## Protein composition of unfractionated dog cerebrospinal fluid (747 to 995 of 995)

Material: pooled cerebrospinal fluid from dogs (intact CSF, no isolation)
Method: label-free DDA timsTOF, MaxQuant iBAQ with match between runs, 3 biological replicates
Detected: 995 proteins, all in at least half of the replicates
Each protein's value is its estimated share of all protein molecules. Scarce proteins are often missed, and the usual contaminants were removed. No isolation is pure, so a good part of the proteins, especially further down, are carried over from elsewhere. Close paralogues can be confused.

| Rank | Gene name | Protein name | Share (ppm) | Seen in |
| --- | --- | --- | --- | --- |
| 747 | PrP | Major prion protein | 6.5 | 2/3 |
| 748 | PLBD2 | Phospholipase B-like | 6.4 | 3/3 |
| 749 | KIAA0319L | KIAA0319 like | 6.4 | 3/3 |
| 750 | HAL | Histidine ammonia-lyase | 6.4 | 2/3 |
| 751 | SCPEP1 | Carboxypeptidase | 6.3 | 2/3 |
| 752 | CKM | Creatine kinase M-type | 6.3 | 2/3 |
| 753 | NLGN2 | Neuroligin 2 | 6.3 | 3/3 |
| 754 | MPI | Mannose-6-phosphate isomerase | 6.2 | 3/3 |
| 755 | APOB | Apolipoprotein B | 6.1 | 3/3 |
| 756 | EFNA1 | Ephrin A1 | 6.1 | 3/3 |
| 757 | ICAM1 | Intercellular adhesion molecule 1 | 6.1 | 2/3 |
| 758 | TNXB | Tenascin XB | 6.1 | 3/3 |
| 759 | FCGR1A | Uncharacterized protein | 6.1 | 2/3 |
| 760 | CRABP2 | Cellular retinoic acid binding protein 2 | 5.9 | 2/3 |
| 761 | CALB1 | Calbindin | 5.9 | 2/3 |
| 762 | OLFML2A | Olfactomedin like 2A | 5.9 | 2/3 |
| 763 | IFT27 | Intraflagellar transport 27 | 5.9 | 2/3 |
| 764 | SLC43A3 | Solute carrier family 43 member 3 | 5.9 | 2/3 |
| 765 | FTH1 | Ferritin heavy chain | 5.9 | 2/3 |
| 766 | FAM234A | Family with sequence similarity 234 member A | 5.8 | 2/3 |
| 767 | PCDHGC3 | Uncharacterized protein | 5.8 | 2/3 |
| 768 | FGFR3 | Fibroblast growth factor receptor | 5.7 | 3/3 |
| 769 | GALNT7 | Polypeptide N-acetylgalactosaminyltransferase | 5.7 | 3/3 |
| 770 | GALNT10 | Polypeptide N-acetylgalactosaminyltransferase | 5.6 | 2/3 |
| 771 | ARMH4 | Armadillo like helical domain containing 4 | 5.6 | 3/3 |
| 772 | LOC111094052 | Uncharacterized protein | 5.5 | 2/3 |
| 773 | HSPB1 | Heat shock protein beta-1 | 5.4 | 3/3 |
| 774 | RAB5A | Ras-related protein Rab-5A | 5.4 | 2/3 |
| 775 | SLC39A10 | Solute carrier family 39 member 10 | 5.4 | 2/3 |
| 776 | ADIN | Adiponectin N | 5.3 | 3/3 |
| 777 | IFI30 | IFI30 lysosomal thiol reductase | 5.3 | 2/3 |
| 778 | JUP | Junction plakoglobin | 5.2 | 2/3 |
| 779 | S100A11 | Protein S100 | 5.2 | 2/3 |
| 780 | ATRN | Attractin | 5.2 | 3/3 |
| 781 | COL4A2 | Collagen type IV alpha 2 chain | 5.2 | 3/3 |
| 782 | WBP2 | WW domain binding protein 2 | 5.2 | 2/3 |
| 783 | ATP1A4 | Sodium/potassium-transporting ATPase subunit alpha | 5.1 | 2/3 |
| 784 | CRISP2 | Cysteine rich secretory protein 2 | 5.1 | 3/3 |
| 785 | H4C7 | Histone H4 | 5.1 | 2/3 |
| 786 | COL15A1 | Collagen type XV alpha 1 chain | 5 | 3/3 |
| 787 | A4GALT | Alpha-1,4-N-acetylglucosaminyltransferase | 5 | 3/3 |
| 788 | GPC1 | Glypican-1 | 5 | 2/3 |
| 789 | CAMK2D | Calcium/calmodulin-dependent protein kinase | 5 | 3/3 |
| 790 | FAM20B | FAM20B glycosaminoglycan xylosylkinase | 5 | 3/3 |
| 791 | arsf | Arylsulfatase F | 4.9 | 2/3 |
| 792 | PSMB6 | Proteasome subunit beta | 4.9 | 2/3 |
| 793 | ACTN1 | Actinin alpha 1 | 4.8 | 3/3 |
| 794 | PGK1 | Phosphoglycerate kinase | 4.8 | 2/3 |
| 795 | SERPINB6 | Serpin family B member 6 | 4.8 | 2/3 |
| 796 | GAL3ST4 | Galactose-3-O-sulfotransferase 4 | 4.8 | 2/3 |
| 797 | ABI3BP | ABI family member 3 binding protein | 4.7 | 3/3 |
| 798 | FCN2 | Fibrinogen C-terminal domain-containing protein | 4.7 | 2/3 |
| 799 | ITGB2 | Integrin beta | 4.7 | 3/3 |
| 800 | GNA13 | G protein subunit alpha 13 | 4.6 | 2/3 |
| 801 | gns | Glucosamine (N-acetyl)-6-sulfatase | 4.5 | 2/3 |
| 802 | EXD2 | Polypeptide N-acetylgalactosaminyltransferase | 4.5 | 2/3 |
| 803 | SORT1 | Sortilin 1 | 4.5 | 2/3 |
| 804 | EPHB6 | EPH receptor B6 | 4.5 | 3/3 |
| 805 | RPSA | 40S ribosomal protein SA | 4.5 | 2/3 |
| 806 | CPD | Carboxypeptidase D | 4.5 | 3/3 |
| 807 | MYH11 | Myosin heavy chain 11 | 4.4 | 2/3 |
| 808 | CHRD | Chordin | 4.4 | 3/3 |
| 809 | LTA4H | Leukotriene A(4) hydrolase | 4.3 | 2/3 |
| 810 | SMCHD1 | Structural maintenance of chromosomes flexible hinge domain containing 1 | 4.3 | 3/3 |
| 811 | PTPRK | Protein-tyrosine-phosphatase | 4.3 | 3/3 |
| 812 | TINAGL1 | Tubulointerstitial nephritis antigen like 1 | 4.3 | 3/3 |
| 813 | ADPGK | ADP dependent glucokinase | 4.2 | 3/3 |
| 814 | TWF1 | Twinfilin actin binding protein 1 | 4.2 | 3/3 |
| 815 | DPYSL2 | Dihydropyrimidinase-related protein 2 | 4.2 | 3/3 |
| 816 | F1PP29 | Uncharacterized protein | 4.2 | 2/3 |
| 817 | HEG1 | Heart development protein with EGF like domains 1 | 4.2 | 3/3 |
| 818 | GPC4 | Glypican 4 | 4.2 | 2/3 |
| 819 | PGLYRP2 | Peptidoglycan recognition protein 2 | 4.2 | 2/3 |
| 820 | MATN4 | Matrilin 4 | 4.1 | 3/3 |
| 821 | CKMT1A | Creatine kinase | 4.1 | 2/3 |
| 822 | PLOD2 | Procollagen-lysine,2-oxoglutarate 5-dioxygenase 2 | 4.1 | 2/3 |
| 823 | S100A13 | S100 calcium binding protein A13 | 4.1 | 2/3 |
| 824 | MOXD1 | Monooxygenase DBH like 1 | 4.1 | 3/3 |
| 825 | POSTN | Periostin | 4 | 2/3 |
| 826 | NME1 | Nucleoside diphosphate kinase A | 4 | 3/3 |
| 827 | NOTCH1 | Neurogenic locus notch homolog protein 1 | 3.9 | 3/3 |
| 828 | CLTA | Clathrin light chain A | 3.8 | 2/3 |
| 829 | CARTPT | Cocaine- and amphetamine-regulated transcript protein | 3.8 | 2/3 |
| 830 | PTGR1 | 15-oxoprostaglandin 13-reductase | 3.7 | 2/3 |
| 831 | DPP7 | Dipeptidyl peptidase 7 | 3.7 | 2/3 |
| 832 | EXT2 | Exostosin glycosyltransferase 2 | 3.7 | 2/3 |
| 833 | CAT | Catalase | 3.7 | 2/3 |
| 834 | BLMH | Bleomycin hydrolase | 3.7 | 2/3 |
| 835 | PSMB4 | Proteasome subunit beta | 3.6 | 2/3 |
| 836 | EHD1 | EH domain containing 1 | 3.6 | 2/3 |
| 837 | ESD | S-formylglutathione hydrolase | 3.6 | 2/3 |
| 838 | ARG1 | Arginase | 3.6 | 2/3 |
| 839 | DSC2 | Desmocollin type 2 | 3.5 | 2/3 |
| 840 | ANGPTL3 | Angiopoietin like 3 | 3.5 | 2/3 |
| 841 | LOC491817 | Uncharacterized protein | 3.5 | 2/3 |
| 842 | TXNDC5 | Thioredoxin domain containing 5 | 3.5 | 2/3 |
| 843 | MMRN2 | Multimerin 2 | 3.5 | 3/3 |
| 844 | PTPRF | Protein-tyrosine-phosphatase | 3.5 | 3/3 |
| 845 | NDRG2 | Protein NDRG2 | 3.4 | 2/3 |
| 846 | NEK9 | NIMA related kinase 9 | 3.3 | 3/3 |
| 847 | DNAJC3 | Uncharacterized protein | 3.3 | 2/3 |
| 848 | RECK | Reversion inducing cysteine rich protein with kazal motifs | 3.3 | 3/3 |
| 849 | CPAMD8 | C3 and PZP like alpha-2-macroglobulin domain containing 8 | 3.3 | 2/3 |
| 850 | MATN2 | Matrilin 2 | 3.3 | 3/3 |
| 851 | MYH9 | Myosin-9 | 3.2 | 3/3 |
| 852 | ADH5 | S-(hydroxymethyl)glutathione dehydrogenase | 3.2 | 2/3 |
| 853 | NRP2 | Neuropilin | 3.2 | 2/3 |
| 854 | CHST3 | Sulfotransferase | 3.2 | 2/3 |
| 855 | GAA | Glucosidase alpha, acid | 3.2 | 3/3 |
| 856 | SSPO | SCO-spondin | 3.1 | 3/3 |
| 857 | NPEPPS | Aminopeptidase | 3.1 | 2/3 |
| 858 | EPHA7 | Receptor protein-tyrosine kinase | 3.1 | 2/3 |
| 859 | CLSTN2 | Calsyntenin 2 | 3 | 2/3 |
| 860 | CRB2 | Uncharacterized protein | 3 | 2/3 |
| 861 | SEMA4B | Semaphorin 4B | 3 | 2/3 |
| 862 | ANTXR2 | Anthrax toxin receptor | 3 | 2/3 |
| 863 | TYRO3 | Receptor protein-tyrosine kinase | 3 | 2/3 |
| 864 | BHMT | Betaine--homocysteine S-methyltransferase | 3 | 3/3 |
| 865 | COL16A1 | Collagen type XVI alpha 1 chain | 3 | 2/3 |
| 866 | TKFC | ATP-dependent dihydroxyacetone kinase | 2.9 | 2/3 |
| 867 | WDR1 | WD repeat domain 1 | 2.9 | 3/3 |
| 868 | COL7A1 | Collagen type VII alpha 1 chain | 2.9 | 3/3 |
| 869 | HMCN1 | Hemicentin 1 | 2.8 | 3/3 |
| 870 | KIT | Mast/stem cell growth factor receptor Kit | 2.8 | 3/3 |
| 871 | LTBP2 | Latent transforming growth factor beta binding protein 2 | 2.8 | 3/3 |
| 872 | SMOC1 | SPARC related modular calcium binding 1 | 2.8 | 2/3 |
| 873 | PKD1 | Polycystin 1 | 2.8 | 2/3 |
| 874 | XYLT1 | Xylosyltransferase 1 | 2.8 | 3/3 |
| 875 | COL5A2 | Collagen type V alpha 2 chain | 2.7 | 3/3 |
| 876 | FLNA | Filamin A | 2.7 | 3/3 |
| 877 | SCUBE1 | Signal peptide, CUB domain and EGF like domain containing 1 | 2.7 | 3/3 |
| 878 | IDH1 | Isocitrate dehydrogenase | 2.6 | 2/3 |
| 879 | LRRC4B | Leucine rich repeat containing 4B | 2.6 | 2/3 |
| 880 | PSMB5 | Proteasome subunit beta | 2.6 | 2/3 |
| 881 | FSCN1 | Fascin actin-bundling protein 1 | 2.6 | 2/3 |
| 882 | FABP4 | Adipocyte-type fatty acid-binding protein | 2.6 | 2/3 |
| 883 | ACE | Angiotensin-converting enzyme | 2.6 | 3/3 |
| 884 | CTSA | Carboxypeptidase | 2.6 | 2/3 |
| 885 | APC | APC regulator of WNT signaling pathway | 2.5 | 3/3 |
| 886 | LAMC3 | Laminin subunit gamma 3 | 2.5 | 2/3 |
| 887 | PODN | Podocan | 2.4 | 2/3 |
| 888 | ICAM5 | Intercellular adhesion molecule 5 | 2.4 | 2/3 |
| 889 | DHRS13 | Flotillin | 2.4 | 2/3 |
| 890 | TUBB | Tubulin beta chain | 2.4 | 3/3 |
| 891 | TTC26 | Intraflagellar transport protein 56 | 2.4 | 3/3 |
| 892 | FREM2 | FRAS1 related extracellular matrix 2 | 2.4 | 2/3 |
| 893 | GSR | Glutathione-disulfide reductase | 2.3 | 2/3 |
| 894 | EXT1 | Exostosin-1 | 2.3 | 2/3 |
| 895 | sulfo1 | Sulfotransferase | 2.2 | 2/3 |
| 896 | ITGAL | Integrin subunit alpha L | 2.2 | 2/3 |
| 897 | NASP | Alcohol dehydrogenase | 2.2 | 2/3 |
| 898 | SVEP1 | Sushi, von Willebrand factor type A, EGF and pentraxin domain containing 1 | 2.2 | 3/3 |
| 899 | CACNA2D2 | Calcium voltage-gated channel auxiliary subunit alpha2delta 2 | 2.1 | 2/3 |
| 900 | GSTO1 | Glutathione-dependent dehydroascorbate reductase | 2.1 | 2/3 |
| 901 | IDUA | Alpha-L-iduronidase | 2.1 | 3/3 |
| 902 | FGFR4 | Fibroblast growth factor receptor | 2 | 2/3 |
| 903 | ANXA3 | Annexin | 1.9 | 2/3 |
| 904 | ADAMTS3 | ADAM metallopeptidase with thrombospondin type 1 motif 3 | 1.9 | 3/3 |
| 905 | PTK7 | Uncharacterized protein | 1.9 | 2/3 |
| 906 | DST | Dystonin | 1.9 | 3/3 |
| 907 | CPXM2 | Carboxypeptidase X, M14 family member 2 | 1.9 | 3/3 |
| 908 | ROBO4 | Roundabout guidance receptor 4 | 1.9 | 2/3 |
| 909 | ANPEP | Aminopeptidase N | 1.9 | 2/3 |
| 910 | ANTXR1 | ANTXR cell adhesion molecule 1 | 1.9 | 2/3 |
| 911 | ADAM10 | Disintegrin and metalloproteinase domain-containing protein 10 | 1.9 | 3/3 |
| 912 | NLGN4X | COesterase domain-containing protein | 1.8 | 2/3 |
| 913 | VAT1L | Vesicle amine transport 1 like | 1.8 | 2/3 |
| 914 | C17H1orf68 | Chromosome 17 C1orf68 homolog | 1.8 | 2/3 |
| 915 | SUSD5 | Sushi domain containing 5 | 1.8 | 2/3 |
| 916 | CAPG | Macrophage-capping protein | 1.7 | 2/3 |
| 917 | AP2B1 | AP complex subunit beta | 1.7 | 2/3 |
| 918 | PRKAR1A | Protein kinase cAMP-dependent type I regulatory subunit alpha | 1.7 | 2/3 |
| 919 | GASK1A | Golgi associated kinase 1A | 1.7 | 2/3 |
| 920 | CLEC14A | C-type lectin domain containing 14A | 1.7 | 2/3 |
| 921 | DNASE1L1 | Deoxyribonuclease | 1.6 | 2/3 |
| 922 | GPC6 | Uncharacterized protein | 1.6 | 2/3 |
| 923 | GDI2 | Rab GDP dissociation inhibitor beta | 1.6 | 3/3 |
| 924 | EPRS1 | Glutamyl-tRNA synthetase | 1.6 | 3/3 |
| 925 | IFT172 | Intraflagellar transport 172 | 1.6 | 2/3 |
| 926 | ST8SIA4 | ST8 alpha-N-acetyl-neuraminide alpha-2,8-sialyltransferase 4 | 1.5 | 2/3 |
| 927 | ADM | Pro-adrenomedullin | 1.5 | 2/3 |
| 928 | GALNT15 | Polypeptide N-acetylgalactosaminyltransferase | 1.5 | 2/3 |
| 929 | LOC100688842 | Lipocln_cytosolic_FA-bd_dom domain-containing protein | 1.5 | 2/3 |
| 930 | H6PD | Hexose-6-phosphate dehydrogenase/glucose 1-dehydrogenase | 1.5 | 2/3 |
| 931 | GNPDA1 | Glucosamine-6-phosphate isomerase | 1.5 | 2/3 |
| 932 | IFT74 | Intraflagellar transport 74 | 1.4 | 2/3 |
| 933 | SLC20A2 | Phosphate transporter | 1.4 | 2/3 |
| 934 | FAP | Fibroblast activation protein alpha | 1.4 | 2/3 |
| 935 | MIA3 | MIA SH3 domain ER export factor 3 | 1.4 | 3/3 |
| 936 | LAMA1 | Laminin subunit alpha 1 | 1.4 | 3/3 |
| 937 | LINGO1 | Leucine rich repeat and Ig domain containing 1 | 1.4 | 2/3 |
| 938 | TMEM132E | Transmembrane protein 132E | 1.4 | 2/3 |
| 939 | PTPRC | Protein-tyrosine-phosphatase | 1.3 | 2/3 |
| 940 | ADGRG6 | Adhesion G protein-coupled receptor G6 | 1.3 | 2/3 |
| 941 | GUSB | Beta-glucuronidase | 1.3 | 2/3 |
| 942 | CNTN3 | Contactin 3 | 1.2 | 2/3 |
| 943 | LRP8 | LDL receptor related protein 8 | 1.2 | 2/3 |
| 944 | DDAH2 | Dimethylargininase | 1.2 | 2/3 |
| 945 | DLD | Dihydrolipoyl dehydrogenase, mitochondrial | 1.2 | 2/3 |
| 946 | AP2A1 | AP-2 complex subunit alpha | 1.2 | 2/3 |
| 947 | PFKL | ATP-dependent 6-phosphofructokinase | 1.2 | 2/3 |
| 948 | PTPRM | Protein-tyrosine-phosphatase | 1.1 | 2/3 |
| 949 | PLXNB1 | Plexin B1 | 1.1 | 2/3 |
| 950 | FLT4 | Vascular endothelial growth factor receptor 3 | 1.1 | 2/3 |
| 951 | PDCD6IP | Programmed cell death 6 interacting protein | 1.1 | 2/3 |
| 952 | EPHA2 | Receptor protein-tyrosine kinase | 1.1 | 2/3 |
| 953 | CHST12 | Carbohydrate sulfotransferase | 1 | 2/3 |
| 954 | HSPA1 | Heat shock 70 kDa protein 1 | 1 | 2/3 |
| 955 | TIMP-3 | Metalloproteinase inhibitor 3 | 1 | 2/3 |
| 956 | SLIT1 | Slit guidance ligand 1 | 1 | 2/3 |
| 957 | NTRK3 | Tyrosine-protein kinase receptor | 0.99 | 2/3 |
| 958 | HYOU1 | Hypoxia up-regulated 1 | 0.97 | 2/3 |
| 959 | CAND1 | Cullin associated and neddylation dissociated 1 | 0.96 | 2/3 |
| 960 | IFT122 | Intraflagellar transport protein 122 homolog | 0.96 | 3/3 |
| 961 | AP1B1 | Adaptor related protein complex 1 subunit beta 1 | 0.93 | 2/3 |
| 962 | SORL1 | Low-density lipoprotein receptor relative with 11 ligand-binding repeats | 0.93 | 2/3 |
| 963 | ERAP1 | Aminopeptidase | 0.92 | 2/3 |
| 964 | SERPINE2 | Serpin family E member 2 | 0.92 | 2/3 |
| 965 | ROBO1 | Roundabout guidance receptor 1 | 0.89 | 3/3 |
| 966 | SLC6A20 | Solute carrier family 6 member 20 | 0.88 | 2/3 |
| 967 | ENTPD5 | Ectonucleoside triphosphate diphosphohydrolase 5 (inactive) | 0.88 | 2/3 |
| 968 | JAG1 | Delta-like protein | 0.87 | 2/3 |
| 969 | TMEM132D | Transmembrane protein 132D | 0.86 | 2/3 |
| 970 | PCOLCE2 | Procollagen C-endopeptidase enhancer 2 | 0.83 | 2/3 |
| 971 | SEMA4D | Semaphorin 4D | 0.78 | 3/3 |
| 972 | CRYAB | Alpha(B)-crystallin | 0.74 | 2/3 |
| 973 | PGD | 6-phosphogluconate dehydrogenase, decarboxylating | 0.74 | 2/3 |
| 974 | B3GNT9 | Hexosyltransferase | 0.71 | 2/3 |
| 975 | IFT81 | Intraflagellar transport 81 | 0.66 | 2/3 |
| 976 | FLNC | Filamin C | 0.63 | 2/3 |
| 977 | IGF2R | Insulin like growth factor 2 receptor | 0.62 | 2/3 |
| 978 | HMCN2 | Uncharacterized protein | 0.61 | 3/3 |
| 979 | AHNAK | AHNAK nucleoprotein | 0.59 | 3/3 |
| 980 | ADAMTSL2 | ADAMTS like 2 | 0.59 | 2/3 |
| 981 | PTGFRN | Prostaglandin F2 receptor inhibitor | 0.55 | 2/3 |
| 982 | FKBP4 | Peptidylprolyl isomerase | 0.47 | 2/3 |
| 983 | FAT4 | FAT atypical cadherin 4 | 0.46 | 2/3 |
| 984 | EGFR | Receptor protein-tyrosine kinase | 0.42 | 2/3 |
| 985 | FNDC1 | Fibronectin type III domain containing 1 | 0.4 | 2/3 |
| 986 | ITGB1 | Integrin beta | 0.4 | 2/3 |
| 987 | DCHS1 | Dachsous cadherin-related 1 | 0.33 | 3/3 |
| 988 | A0A5F4BXW0 | Uncharacterized protein | 0.32 | 2/3 |
| 989 | ADGRV1 | Adhesion G protein-coupled receptor V1 | 0.28 | 2/3 |
| 990 | CACNA2D3 | Calcium voltage-gated channel auxiliary subunit alpha2delta 3 | 0.23 | 2/3 |
| 991 | DMBT1 | Deleted in malignant brain tumors 1 protein | 0.21 | 2/3 |
| 992 | efnB3 | Ephrin-B3 | 0.17 | 2/3 |
| 993 | LGI2 | Leucine rich repeat LGI family member 2 | 0.16 | 2/3 |
| 994 | DYNC2H1 | Cytoplasmic dynein 2 heavy chain 1 | 0.13 | 2/3 |
| 995 | ADAMTS13 | ADAM metallopeptidase with thrombospondin type 1 motif 13 | 0.12 | 2/3 |